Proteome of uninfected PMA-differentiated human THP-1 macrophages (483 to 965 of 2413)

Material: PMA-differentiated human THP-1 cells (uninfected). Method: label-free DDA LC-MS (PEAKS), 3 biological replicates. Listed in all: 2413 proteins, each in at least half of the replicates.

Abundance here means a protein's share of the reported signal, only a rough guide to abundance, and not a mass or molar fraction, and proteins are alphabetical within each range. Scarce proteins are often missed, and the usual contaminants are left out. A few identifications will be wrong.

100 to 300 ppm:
  ABCE1
  ABHD14B
  ABRACL
  ACP1
  ADH5
  ADK
  AIFM1
  AIMP1
  AIP
  AK1
  AKR1A1
  AKR7A2
  ALDH9A1
  ALYREF
  ANP32B
  ANXA6
  AP2A1
  API5
  APOBR
  ARCN1
  ARHGAP1
  ARL8B
  ATOX1
  ATP1B3
  ATP5F1C
  ATP5F1D
  ATP5MG
  ATP5PB
  ATP5PF
  ATP6V0D1
  ATP6V1B2
  ATP6V1E1
  ATXN2L
  BCLAF1
  BOLA2
  BTF3
  BUB3
  BZW1
  CAB39
  CACYBP
  CAND1
  CAPN1
  CAPN2
  CAPNS1
  CAPRIN1
  CBL
  CBX3
  CCAR2
  CD109
  CD276
  CD44
  CDC5L
  CERS2
  CES1
  CIRBP
  CLIC4
  CLTA
  CMPK1
  CNBP
  CNDP2
  CNPY2
  CNPY3
  COLGALT1
  CORO1B
  CORO7
  COX6C
  CPSF7
  CPT2
  CSDE1
  CSE1L
  CSK
  CSRP1
  CTSC
  CTSS
  CYBA
  CYCS
  CYFIP1
  DAD1
  DBNL
  DCTN2
  DDB1
  DDT
  DDX1
  DDX21
  DDX6
  DEK
  DHX15
  DLST
  DNAJA1
  DNAJB11
  DNM1L
  DNPH1
  DOCK10
  DOCK8
  DPP3
  DYNLL1
  ECH1
  ECHS1
  EFTUD2
  EHD4
  EIF2A
  EIF2AK2
  EIF2S2
  EIF3B
  EIF3D
  EIF3E
  EIF3F
  EIF3G
  EIF3H
  EIF3I
  EIF3J
  EIF3K
  EIF3L
  EIF4B
  EIF4E
  EIF4G2
  EIF5
  EIF5B
  EIF6
  ELAVL1
  ELOB
  ELOC
  ENSA
  ERAP1
  ERH
  ERMP1
  ESD
  ESYT2
  ETFA
  ETHE1
  EVL
  EWSR1
  FARSB
  FAU
  FBL
  FKBP1A
  FKBP3
  FUBP3
  G3BP2
  GART
  GBE1
  GCN1
  GFPT1
  GLOD4
  GLRX3
  GMPS
  GNAI2
  GNB1
  GNS
  GOT2
  GRB2
  GRPEL1
  GSTK1
  GTF2I
  H1-0
  HADH
  HDLBP
  HEBP1
  HEXB
  HMGB3
  HMGN1
  HMX3
  HNRNPA0
  HNRNPAB
  HNRNPH3
  HP1BP3
  HPRT1
  HSD17B10
  HSD17B12
  IARS2
  IDH1
  IDH3A
  IFI16
  IFI30
  IFIT1
  IRGQ
  ITGA5
  ITPR1
  KARS1
  KTN1
  KYNU
  LARS1
  LETM1
  LMAN1
  LMNB2
  LONP1
  LRPAP1
  LTA4H
  LYPLA1
  MAP4
  MARS1
  MAT2A
  MCM3
  MCM5
  ME2
  METAP1
  MICAL1
  MMP14
  MT-CO2
  MTCH2
  MVP
  MYDGF
  MYO1E
  MYO1F
  MYOF
  NAA15
  NANS
  NAP1L4
  NAPA
  NAPRT
  NAXE
  NDRG1
  NDUFA8
  NDUFAB1
  NEDD8
  NOMO3
  NOP56
  NPC2
  NPEPPS
  NRDC
  NSUN2
  NUCB1
  NUDC
  NUDT21
  NUDT5
  NUMA1
  OAS2
  OSTF1
  OTUB1
  P3H1
  PAFAH1B1
  PAICS
  PCMT1
  PCNA
  PDCD6
  PDHB
  PDLIM5
  PDLIM7
  PEA15
  PFDN1
  PFKL
  PGLS
  PLAUR
  PLEK
  PNPT1
  PPA2
  PPIH
  PPP2CA
  PRDX4
  PREP
  PRKAR2A
  PRPF19
  PRPF8
  PSAT1
  PSMA2
  PSMA3
  PSMA4
  PSMA6
  PSMB2
  PSMB4
  PSMB8
  PSMC4
  PSMC5
  PSMD13
  PSMD3
  PSMD4
  PSMD6
  PSMD7
  PSME3
  PSPC1
  PTK2B
  PUF60
  PYGL
  QPRT
  RAB10
  RAB1B
  RAB2A
  RAC1
  RAD23B
  RALY
  RANBP1
  RANGAP1
  RAP1A
  RAP1B
  RAP1GDS1
  RASA1
  RBBP7
  RBM14
  RBM3
  RBM8A
  RBMX
  RCC2
  RHOA
  RHOG
  RNASET2
  RNPEP
  RPL21
  RPL28
  RPL30
  RPL32
  RPL34
  RPL35A
  RPL36AL
  RPLP1
  RPS24
  RPS26
  RPS27A
  RPS29
  RRBP1
  RSL1D1
  RTCB
  RUVBL1
  SARNP
  SARS1
  SCAMP2
  SCAMP3
  SCARB2
  SCPEP1
  SDC2
  SDHA
  SEC61B
  SEC63
  SEPTIN2
  SEPTIN9
  SERPINH1
  SF1
  SF3A1
  SF3B2
  SF3B3
  SFXN3
  SGTA
  SH3BP1
  SH3GLB1
  SH3KBP1
  SKP1
  SLC16A3
  SLC25A1
  SLC25A6
  SMAP2
  SNRNP200
  SNRNP70
  SNRPA1
  SNRPD1
  SNRPD3
  SNU13
  SNX2
  SNX9
  SPN
  SPTAN1
  SRI
  SRP14
  SRPRA
  SRPRB
  SRRT
  SRSF5
  SRSF6
  SRSF7
  SSBP1
  SSR4
  SSRP1
  STOML2
  STRAP
  STT3A
  STX4
  SUCLG1
  SUPT16H
  TAP1
  TAP2
  TAPBP
  TECR
  THRAP3
  TMED10
  TMEM43
  TMX1
  TNPO1
  TNS3
  TOP1
  TOR1AIP1
  TPD52
  TPD52L2
  TPP2
  TPR
  TRAP1
  TRIM72
  TTLL12
  TUBA1C
  TUBB4B
  TUBB6
  TWF2
  TXNDC17
  TXNL1
  TYMP
  U2AF2
  UBA2
  UBA52
  UBE2I
  UBE2K
  UBE2L3
  UBE2M
  UBE2V2
  UFC1
  UGGT1
  UGP2
  UPP1
  UQCRB
  UQCRFS1
  USP14
  VAMP8
  VAT1
  VDAC3
  YWHAH

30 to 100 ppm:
  AIMP2
  ALDH18A1
  ANXA7
  ASAH1
  ATP13A1
  ATP6V1C1
  BID
  CAPZA2
  CHMP4B
  COPZ1
  CPNE1
  CPSF6
  CRKL
  CYB5B
  DCPS
  DUSP23
  ELOVL1
  ERLIN2
  ETFB
  FMNL1
  GLIPR2
  GMFG
  GNB2
  GRHPR
  HARS1
  HLA-C
  IPO7
  LAMP1
  LYPLA2
  MCM4
  MCM7
  MLEC
  MOGS
  MRPL12
  MTA2
  NCSTN
  NMT1
  NOP58
  NUCB2
  PCK2
  PDHA1
  PFDN5
  PFDN6
  PLEKHO2
  PML
  PPP1CA
  PPP2R2A
  PRMT1
  PRPF4
  PSMB10
  PSMB7
  PSMB9
  RBM39
  RCC1
  RPS6KA1
  RUVBL2
  SEC23B
  SEC61A1
  SNAP23
  SPTBN1
  SRP68
  SRP9
  TMED9
  TSN
  TXNRD1
  TYROBP
  U2AF1
  UCHL3
  UQCRQ
  VPS29
  XPNPEP1
  ZC3HAV1